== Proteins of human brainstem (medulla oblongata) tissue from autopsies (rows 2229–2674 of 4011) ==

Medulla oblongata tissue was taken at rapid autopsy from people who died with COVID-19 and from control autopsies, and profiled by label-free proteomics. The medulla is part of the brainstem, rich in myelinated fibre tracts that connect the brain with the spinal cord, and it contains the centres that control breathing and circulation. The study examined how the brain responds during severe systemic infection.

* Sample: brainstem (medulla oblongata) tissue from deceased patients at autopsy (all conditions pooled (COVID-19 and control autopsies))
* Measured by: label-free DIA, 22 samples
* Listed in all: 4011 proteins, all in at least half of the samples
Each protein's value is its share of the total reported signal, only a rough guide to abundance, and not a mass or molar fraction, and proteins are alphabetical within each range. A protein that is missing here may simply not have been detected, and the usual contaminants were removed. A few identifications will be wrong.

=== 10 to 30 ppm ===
Gene name	Protein name
AARSD1	Alanyl-tRNA editing protein Aarsd1
ABCB8	Mitochondrial potassium channel ATP-binding subunit
ABCF1	ATP-binding cassette sub-family F member 1
ABI2	Abl interactor 2
ABLIM2	Actin-binding LIM protein 2
ABRAXAS2	BRISC complex subunit Abraxas 2
ACOT8	Acyl-coenzyme A thioesterase 8
ACOX1	Peroxisomal acyl-coenzyme A oxidase 1
ACSF2	Medium-chain acyl-CoA ligase ACSF2, mitochondrial
ACSF3	Malonate--CoA ligase ACSF3, mitochondrial
ACSS2	Acetyl-coenzyme A synthetase, cytoplasmic
ACYP1	Acylphosphatase-1
ADAM11	Disintegrin and metalloproteinase domain-containing protein 11
ADGRL3	Adhesion G protein-coupled receptor L3
ADSL	Adenylosuccinate lyase
AIDA	Axin interactor, dorsalization-associated protein
AIF1L	Allograft inflammatory factor 1-like
AIFM3	Apoptosis-inducing factor 3
ALDH18A1	Delta-1-pyrroline-5-carboxylate synthase
ALDH1B1	Aldehyde dehydrogenase X, mitochondrial
ALG5	Dolichyl-phosphate beta-glucosyltransferase
AMBP	Protein AMBP
AMER2	APC membrane recruitment protein 2
ANO6	Anoctamin-6
AP1S1	AP-1 complex subunit sigma-1A
AP3B1	AP-3 complex subunit beta-1
AP3M1	AP-3 complex subunit mu-1
AP3M2	AP-3 complex subunit mu-2
ARFGEF3	Brefeldin A-inhibited guanine nucleotide-exchange protein 3
ARHGAP44	Rho GTPase-activating protein 44
ARHGAP5	Rho GTPase-activating protein 5
ARPIN	Arpin
ATG3	Ubiquitin-like-conjugating enzyme ATG3
ATG7	Ubiquitin-like modifier-activating enzyme ATG7
ATP5PF	ATP synthase peripheral stalk subunit F6, mitochondrial
AVIL	Advillin
BAG5	BAG family molecular chaperone regulator 5
BCAS3	BCAS3 microtubule associated cell migration factor
BCL2L13	Bcl-2-like protein 13
BRSK1	Serine/threonine-protein kinase BRSK1
BST2	Bone marrow stromal antigen 2
C4BPA	C4b-binding protein alpha chain
CA4	Carbonic anhydrase 4
CA8	Carbonic anhydrase-related protein
CAD	Multifunctional protein CAD
CALCRL	Calcitonin gene-related peptide type 1 receptor
CAMK1D	Calcium/calmodulin-dependent protein kinase type 1D
CARS2	Probable cysteine--tRNA ligase, mitochondrial
CASKIN1	Caskin-1
CBR3	Carbonyl reductase [NADPH] 3
CBS	Cystathionine beta-synthase
CBX3	Chromobox protein homolog 3
CCDC22	Coiled-coil domain-containing protein 22
CCS	Copper chaperone for superoxide dismutase
CD109	CD109 antigen
CD14	Monocyte differentiation antigen CD14
CD163	Scavenger receptor cysteine-rich type 1 protein M130
CD99L2	CD99 antigen-like protein 2
CERS2	Ceramide synthase 2
CFAP20	Cilia- and flagella-associated protein 20
CFB	Complement factor B
CHMP2A	Charged multivesicular body protein 2a
CKAP4	Cytoskeleton-associated protein 4
CLPTM1	Putative lipid scramblase CLPTM1
CMPK2	UMP-CMP kinase 2, mitochondrial
CNPY3	Protein canopy homolog 3
COA3	Cytochrome c oxidase assembly factor 3 homolog, mitochondrial
COPS8	COP9 signalosome complex subunit 8
COQ8A	Atypical kinase COQ8A, mitochondrial
COQ9	Ubiquinone biosynthesis protein COQ9, mitochondrial
CORO7	Coronin-7
COX17	Cytochrome c oxidase copper chaperone
CPNE2	Copine-2
CSNK1A1	Casein kinase I isoform alpha
CSNK1G1/CSNK1G3	Casein kinase I isoform gamma-1
CTH	Cystathionine gamma-lyase
CTNND1	Catenin delta-1
CTPS1	CTP synthase 1
CUL4A	Cullin-4A
CUL4B	Cullin-4B
CXADR	Coxsackievirus and adenovirus receptor
CYBB	NADPH oxidase 2
CYP27A1	Sterol 26-hydroxylase, mitochondrial
CYP51A1	Lanosterol 14-alpha demethylase
D2HGDH	D-2-hydroxyglutarate dehydrogenase, mitochondrial
DCUN1D1	DCN1-like protein 1
DDX17	Probable ATP-dependent RNA helicase DDX17
DDX39B	Spliceosome RNA helicase DDX39B
DENND10P1/DENND10	Putative DENN domain-containing protein 10 B
DENR	Density-regulated protein
DHRS11	Dehydrogenase/reductase SDR family member 11
DHRS4	Dehydrogenase/reductase SDR family member 4
DHRS7B	Dehydrogenase/reductase SDR family member 7B
DIABLO	Diablo IAP-binding mitochondrial protein
DIP2A/DIP2C	Disco-interacting protein 2 homolog A
DOCK5	Dedicator of cytokinesis protein 5
DRG2	Developmentally-regulated GTP-binding protein 2
DYSF	Dysferlin
ECI2	Enoyl-CoA delta isomerase 2
EFEMP1	EGF-containing fibulin-like extracellular matrix protein 1
EFTUD2	116 kDa U5 small nuclear ribonucleoprotein component
EGFR	Epidermal growth factor receptor
EHD4	EH domain-containing protein 4
EIF2AK2	Interferon-induced, double-stranded RNA-activated protein kinase
EIF2B1	Translation initiation factor eIF2B subunit alpha
EIF2B2	Translation initiation factor eIF2B subunit beta
EIF3K	Eukaryotic translation initiation factor 3 subunit K
EIF3L	Eukaryotic translation initiation factor 3 subunit L
ELAVL1	ELAV-like protein 1
ELAVL3	ELAV-like protein 3
ELMO2	Engulfment and cell motility protein 2
EML3	Echinoderm microtubule-associated protein-like 3
ENTPD1	Ectonucleoside triphosphate diphosphohydrolase 1
EPB41	Protein 4.1
EPB42	Protein 4.2
EPN1	Epsin-1
EXOC6B	Exocyst complex component 6B
EXOC7	Exocyst complex component 7
F13A1	Coagulation factor XIII A chain
FAHD2B/FAHD2A	Oxaloacetate tautomerase FAHD2B, mitochondrial
FAM98A	Protein FAM98A
FAM98B	Protein FAM98B
FBL	rRNA 2'-O-methyltransferase fibrillarin
FBP1	Fructose-1,6-bisphosphatase 1
FBXO22	F-box only protein 22
FCSK	L-fucose kinase
FERMT3	Fermitin family homolog 3
FGF2	Fibroblast growth factor 2
FKBP3	Peptidyl-prolyl cis-trans isomerase FKBP3
FKBP5	Peptidyl-prolyl cis-trans isomerase FKBP5
FLII	Protein flightless-1 homolog
FNBP1	Formin-binding protein 1
GAD2	Glutamate decarboxylase 2
GAN	Gigaxonin
GBP1	Guanylate-binding protein 1
GCA	Grancalcin
GCHFR	GTP cyclohydrolase 1 feedback regulatory protein
GET4	Golgi to ER traffic protein 4 homolog
GGT5	Glutathione hydrolase 5 proenzyme
GIPC1	PDZ domain-containing protein GIPC1
GIT1	ARF GTPase-activating protein GIT1
GLRX	Glutaredoxin-1
GMDS	GDP-mannose 4,6 dehydratase
GNS	N-acetylglucosamine-6-sulfatase
GPT	Alanine aminotransferase 1
GRIPAP1	GRIP1-associated protein 1
GTPBP1	GTP-binding protein 1
GUCY1A1	Guanylate cyclase soluble subunit alpha-1
HAAO	3-hydroxyanthranilate 3,4-dioxygenase
HCN2	Potassium/sodium hyperpolarization-activated cyclic nucleotide-gated channel 2
HDGFL3	Hepatoma-derived growth factor-related protein 3
HERC4	Probable E3 ubiquitin-protein ligase HERC4
HEXB	Beta-hexosaminidase subunit beta
HLA-DRA	HLA class II histocompatibility antigen, DR alpha chain
HMGCL	Hydroxymethylglutaryl-CoA lyase, mitochondrial
HOGA1	4-hydroxy-2-oxoglutarate aldolase, mitochondrial
HPCAL4	Hippocalcin-like protein 4
HSD17B11	Estradiol 17-beta-dehydrogenase 11
HSPB8	Heat shock protein beta-8
HTRA1	Serine protease HTRA1
IBA57	Iron-sulfur cluster assembly factor IBA57, mitochondrial
IFIT2	Interferon-induced protein with tetratricopeptide repeats 2
IGHV3-30/IGHV3-30-5	Immunoglobulin heavy variable 3-30
IGHV3OR16-12	IGv domain-containing protein
ILK	Scaffold protein ILK
ILVBL	2-hydroxyacyl-CoA lyase 2
INPP4A	Inositol polyphosphate-4-phosphatase type I A
IQSEC2/IQSEC1	IQ motif and SEC7 domain-containing protein 2
ISOC2	Isochorismatase domain-containing protein 2
ITGB2	Integrin beta-2
ITGB8	Integrin beta-8
ITIH4	Inter-alpha-trypsin inhibitor heavy chain H4
KCNA1	Potassium voltage-gated channel subfamily A member 1
KCNJ10	ATP-sensitive inward rectifier potassium channel 10
KHDRBS1	KH domain-containing, RNA-binding, signal transduction-associated protein 1
KIF1B/KIF1A	Kinesin-like protein KIF1B
KIF5A	Kinesin heavy chain isoform 5A
KLC2	Kinesin light chain 2
KNG1	Kininogen-1
KPNA1	Importin subunit alpha-5
KTN1	Kinectin
L2HGDH	L-2-hydroxyglutarate dehydrogenase, mitochondrial
LACTB2	Endoribonuclease LACTB2
LAMA1	Laminin subunit alpha-1
LAMA4	Laminin subunit alpha-4
LEMD2	LEM domain-containing protein 2
LGALS8	Galectin-8
LGI2	Leucine-rich repeat LGI family member 2
LGI4	Leucine-rich repeat LGI family member 4
LIMCH1	LIM and calponin homology domains-containing protein 1
LIMK1	LIM domain kinase 1
LMAN1	Protein ERGIC-53
LMNB1	Lamin-B1
LNPEP	Leucyl-cystinyl aminopeptidase
LPAR1	Lysophosphatidic acid receptor 1
LRRC40	Leucine-rich repeat-containing protein 40
LRRC8A	Volume-regulated anion channel subunit LRRC8A
LRSAM1	E3 ubiquitin-protein ligase LRSAM1
LSM2	U6 snRNA-associated Sm-like protein LSm2
LUC7L/LUC7L2	Putative RNA-binding protein Luc7-like 1
LUC7L2	Putative RNA-binding protein Luc7-like 2
MAIP1	m-AAA protease-interacting protein 1, mitochondrial
MAP1S	Microtubule-associated protein 1S
MAP2K3/MAP2K6	Dual specificity mitogen-activated protein kinase kinase 3
MAPK10	Mitogen-activated protein kinase 10
MARK1	Serine/threonine-protein kinase MARK1
MEAK7	MTOR-associated protein MEAK7
MECR	Enoyl-[acyl-carrier-protein] reductase, mitochondrial
MEGF9	Multiple epidermal growth factor-like domains protein 9
MFGE8	Lactadherin
MGLL	Monoglyceride lipase
MINDY3	Ubiquitin carboxyl-terminal hydrolase MINDY-3
MLF2	Myeloid leukemia factor 2
MLYCD	Malonyl-CoA decarboxylase, mitochondrial
MMAB	Corrinoid adenosyltransferase MMAB
MMS19	MMS19 nucleotide excision repair protein homolog
MOGS	Mannosyl-oligosaccharide glucosidase
MON2	Protein MON2 homolog
MOSPD2	Motile sperm domain-containing protein 2
MPZL1	Myelin protein zero-like protein 1
MRI1	Methylthioribose-1-phosphate isomerase
MROH1	Maestro heat-like repeat-containing protein family member 1
MRPL22	Large ribosomal subunit protein uL22m
MTDH	Protein LYRIC
MTOR	Serine/threonine-protein kinase mTOR
MTRES1	Mitochondrial transcription rescue factor 1
MTX1	Metaxin-1
MTX2	Metaxin-2
MVK	Mevalonate kinase
MYO1E	Unconventional myosin-Ie
NAA15	N-alpha-acetyltransferase 15, NatA auxiliary subunit
NAGA	Alpha-N-acetylgalactosaminidase
NAP1L5	Nucleosome assembly protein 1-like 5
NAPEPLD	N-acyl-phosphatidylethanolamine-hydrolyzing phospholipase D
NAPRT	Nicotinate phosphoribosyltransferase
NCK1	SH2/SH3 adapter protein NCK1
NCKIPSD	NCK-interacting protein with SH3 domain
NCS1	Neuronal calcium sensor 1
NDUFB7	NADH dehydrogenase [ubiquinone] 1 beta subcomplex subunit 7
NDUFS4	NADH dehydrogenase [ubiquinone] iron-sulfur protein 4, mitochondrial
NDUFS6	NADH dehydrogenase [ubiquinone] iron-sulfur protein 6, mitochondrial
NECAP2	Adaptin ear-binding coat-associated protein 2
NEDD8	Ubiquitin-like protein NEDD8
NEMF	Ribosome quality control complex subunit NEMF
NF1	Neurofibromin
NHLRC2	NHL repeat-containing protein 2
NLN	Neurolysin, mitochondrial
NMT1	Glycylpeptide N-tetradecanoyltransferase 1
NOP56	Nucleolar protein 56
NPEPL1	Probable aminopeptidase NPEPL1
NTPCR	Cancer-related nucleoside-triphosphatase
NUCB1	Nucleobindin-1
NUDCD1	NudC domain-containing protein 1
NUDT4B/NUDT4	Diphosphoinositol polyphosphate phosphohydrolase NUDT4B
NUMB	Protein numb homolog
OCIAD1	OCIA domain-containing protein 1
OGN	Mimecan
OGT	UDP-N-acetylglucosamine--peptide N-acetylglucosaminyltransferase 110 kDa subunit
OPALIN	Opalin
OPLAH	5-oxoprolinase
OPTN	Optineurin
OSBP	Oxysterol-binding protein 1
OSBPL2	Oxysterol-binding protein-related protein 2
OXSM	3-oxoacyl-[acyl-carrier-protein] synthase, mitochondrial
PACSIN3	Protein kinase C and casein kinase substrate in neurons protein 3
PARVA	Alpha-parvin
PBDC1	Protein PBDC1
PCNA	Proliferating cell nuclear antigen
PCYOX1L	Prenylcysteine oxidase 1-like
PDE1C	Dual specificity calcium/calmodulin-dependent 3',5'-cyclic nucleotide phosphodiesterase 1C
PDPR	Pyruvate dehydrogenase phosphatase regulatory subunit, mitochondrial
PELO	Protein pelota homolog
PFDN1	Prefoldin subunit 1
PGAM5	Serine/threonine-protein phosphatase PGAM5, mitochondrial
PIK3C3	Phosphatidylinositol 3-kinase catalytic subunit type 3
PIP4K2C	Phosphatidylinositol 5-phosphate 4-kinase type-2 gamma
PIP5K1C	Phosphatidylinositol 4-phosphate 5-kinase type-1 gamma
PIR	Pirin
PKP4	Plakophilin-4
PLPBP	Pyridoxal phosphate homeostasis protein
PLPP1	Phospholipid phosphatase 1
PLXDC2	Plexin domain-containing protein 2
PNPLA6	Patatin-like phospholipase domain-containing protein 6
PPCS	Phosphopantothenate--cysteine ligase
PPID	Peptidyl-prolyl cis-trans isomerase D
PPP2R2D	Serine/threonine-protein phosphatase 2A 55 kDa regulatory subunit B delta isoform
PPP2R5B	Serine/threonine-protein phosphatase 2A 56 kDa regulatory subunit beta isoform
PPP3CB	Serine/threonine-protein phosphatase 2B catalytic subunit beta isoform
PPP3R1	Calcineurin subunit B type 1
PPP6C	Serine/threonine-protein phosphatase 6 catalytic subunit
PREX1	Phosphatidylinositol 3,4,5-trisphosphate-dependent Rac exchanger 1 protein
PRKAA2/PRKAA1	5'-AMP-activated protein kinase catalytic subunit alpha-2
PRUNE2	Protein prune homolog 2
PRXL2B	Prostamide/prostaglandin F synthase
PSIP1	PC4 and SFRS1-interacting protein
PTGFRN	Prostaglandin F2 receptor negative regulator
PTGR3	Prostaglandin reductase 3
PTMA	Prothymosin alpha
PTMS	Parathymosin
PTPN23	Tyrosine-protein phosphatase non-receptor type 23
PTPRC	Receptor-type tyrosine-protein phosphatase C
PTPRE	Receptor-type tyrosine-protein phosphatase epsilon
PTPRF	Receptor-type tyrosine-protein phosphatase F
PTPRN	Receptor-type tyrosine-protein phosphatase-like N
PTPRS	Receptor-type tyrosine-protein phosphatase S
PTRHD1	Putative peptidyl-tRNA hydrolase PTRHD1
PURB	Transcriptional regulator protein Pur-beta
PXK	PX domain-containing protein kinase-like protein
PYGL	Glycogen phosphorylase, liver form
RAB13	Ras-related protein Rab-13
RAB22A	Ras-related protein Rab-22A
RAB24	Ras-related protein Rab-24
RAB29	Ras-related protein Rab-7L1
RAB33B	Ras-related protein Rab-33B
RAB3B	Ras-related protein Rab-3B
RAB3GAP1	Rab3 GTPase-activating protein catalytic subunit
RAD23B	UV excision repair protein RAD23 homolog B
RAF1/ARAF/BRAF	RAF proto-oncogene serine/threonine-protein kinase
RASA1	Ras GTPase-activating protein 1
RBM14	RNA-binding protein 14
RBM39	RNA-binding protein 39
RBM8A	RNA-binding protein 8A
RBMX	RNA-binding motif protein, X chromosome
RCN1	Reticulocalbin-1
RFTN2	Raftlin-2
RMDN1	Regulator of microtubule dynamics protein 1
RNPS1	RNA-binding protein with serine-rich domain 1
ROCK2	Rho-associated protein kinase 2
RRAS2	Ras-related protein R-Ras2
RUFY2	RUN and FYVE domain-containing protein 2
S100A8	Protein S100-A8
S1PR1	Sphingosine 1-phosphate receptor 1
S1PR5	Sphingosine 1-phosphate receptor 5
SAT2	Thialysine N-epsilon-acetyltransferase
SCFD1	Sec1 family domain-containing protein 1
SCN2B	Sodium channel regulatory subunit beta-2
SCN4B	Sodium channel regulatory subunit beta-4
SCO1	Protein SCO1 homolog, mitochondrial
SDR39U1	Epimerase family protein SDR39U1
SEC23A	Protein transport protein Sec23A
SEC61A1	Protein transport protein Sec61 subunit alpha isoform 1
SEL1L	Protein sel-1 homolog 1
SERINC1	Serine incorporator 1
SERPINF1	Pigment epithelium-derived factor
SERPINH1	Serpin H1
SFT2D2	Vesicle transport protein SFT2B
SFXN4	Sideroflexin-4
SGPL1	Sphingosine-1-phosphate lyase 1
SGTA	Small glutamine-rich tetratricopeptide repeat-containing protein alpha
SGTB	Small glutamine-rich tetratricopeptide repeat-containing protein beta
SH3GL3	Endophilin-A3
SH3GLB1	Endophilin-B1
SHPK	Sedoheptulokinase
SKIC2	Superkiller complex protein 2
SKIC3	Superkiller complex protein 3
SKIC8	Superkiller complex protein 8
SLC16A3	Monocarboxylate transporter 4
SLC20A2	Sodium-dependent phosphate transporter 2
SLC25A18	Mitochondrial glutamate carrier 2
SLC27A4	Long-chain fatty acid transport protein 4
SLC30A1	Proton-coupled zinc antiporter SLC30A1
SLC41A3	Solute carrier family 41 member 3
SLC6A5	Sodium- and chloride-dependent glycine transporter 2
SLC9A6	Sodium/hydrogen exchanger 6
SMAP2	Stromal membrane-associated protein 2
SNRPE	Small nuclear ribonucleoprotein E
SNX17	Sorting nexin-17
SNX18	Sorting nexin-18
SNX30	Sorting nexin-30
SORBS2	Sorbin and SH3 domain-containing protein 2
SORL1	Sortilin-related receptor
SPON1	Spondin-1
SPP1	Osteopontin
SPTB	Spectrin beta chain, erythrocytic
SPTBN4	Spectrin beta chain, non-erythrocytic 4
SRP14	Signal recognition particle 14 kDa protein
SRP68	Signal recognition particle subunit SRP68
SRSF4	Serine/arginine-rich splicing factor 4
SSRP1	FACT complex subunit SSRP1
STAMBP	STAM-binding protein
STARD10	START domain-containing protein 10
STAT5B	Signal transducer and activator of transcription 5B
STK24	Serine/threonine-protein kinase 24
STK38L	Serine/threonine-protein kinase 38-like
STON1	Stonin-1
STT3A	Dolichyl-diphosphooligosaccharide--protein glycosyltransferase subunit STT3A
STT3B	Dolichyl-diphosphooligosaccharide--protein glycosyltransferase subunit STT3B
STUB1	E3 ubiquitin-protein ligase CHIP
STX2	Syntaxin-2
SUN2	SUN domain-containing protein 2
SWAP70	Switch-associated protein 70
SYNE1	Nesprin-1
SYT11	Synaptotagmin-11
SYT12	Synaptotagmin-12
TANGO2	Transport and Golgi organization protein 2 homolog
TARS3	Threonine--tRNA ligase 2, cytoplasmic
TBC1D15	TBC1 domain family member 15
TBK1	Serine/threonine-protein kinase TBK1
TES	Testin
THTPA	Thiamine-triphosphatase
TIAL1	Nucleolysin TIAR
TIMP3	Metalloproteinase inhibitor 3
TK2	Thymidine kinase 2, mitochondrial
TM9SF3	Transmembrane 9 superfamily member 3
TM9SF4	Transmembrane 9 superfamily member 4
TMBIM1	Protein lifeguard 3
TMED4	Transmembrane emp24 domain-containing protein 4
TMED7	Transmembrane emp24 domain-containing protein 7
TMED8	Protein TMED8
TMEM106B	Transmembrane protein 106B
TMEM126A	Transmembrane protein 126A
TMEM222	Transmembrane protein 222
TMEM245	Transmembrane protein 245
TMPO	Lamina-associated polypeptide 2, isoform alpha
TNPO2	Transportin-2
TOMM22	Mitochondrial import receptor subunit TOM22 homolog
TOP1	DNA topoisomerase 1
TPH2	Tryptophan 5-hydroxylase 2
TRAPPC9	Trafficking protein particle complex subunit 9
TXNRD2	Thioredoxin reductase 2, mitochondrial
UBA3	NEDD8-activating enzyme E1 catalytic subunit
UBA5	Ubiquitin-like modifier-activating enzyme 5
UBE2Q1	Ubiquitin-conjugating enzyme E2 Q1
UBFD1	Ubiquitin domain-containing protein UBFD1
UBXN1	UBX domain-containing protein 1
UCHL3	Ubiquitin carboxyl-terminal hydrolase isozyme L3
UCHL5	Ubiquitin carboxyl-terminal hydrolase isozyme L5
UFC1	Ubiquitin-fold modifier-conjugating enzyme 1
UPF1	Regulator of nonsense transcripts 1
UQCC1	Ubiquinol-cytochrome c reductase complex assembly factor 1
UTRN	Utrophin
VAC14	Protein VAC14 homolog
VCPIP1	Deubiquitinating protein VCPIP1
VPS11	Vacuolar protein sorting-associated protein 11 homolog
VPS39	Vam6/Vps39-like protein
VPS4B	Vacuolar protein sorting-associated protein 4B
VPS51	Vacuolar protein sorting-associated protein 51 homolog
VPS52	Vacuolar protein sorting-associated protein 52 homolog
WASHC4	WASH complex subunit 4
WDR45	WD repeat domain phosphoinositide-interacting protein 4
WDR48	WD repeat-containing protein 48
WDR91	WD repeat-containing protein 91
WNK1	Serine/threonine-protein kinase WNK1
WNK2	Serine/threonine-protein kinase WNK2
YBX1	Y-box-binding protein 1
ZC3HAV1	Zinc finger CCCH-type antiviral protein 1